**Glycine max NANMT1 (Nicotinate N-methyltransferase 1)**

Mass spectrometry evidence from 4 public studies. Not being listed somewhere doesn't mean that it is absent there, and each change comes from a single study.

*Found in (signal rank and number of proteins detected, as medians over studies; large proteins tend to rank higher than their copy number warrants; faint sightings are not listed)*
root  #1300 of 5500 (1 study)
leaf  #1900 of 7200 (1 study)
seed  #2200 of 3500 (1 study)
alternative protein food  #2900 of 4300 (1 study)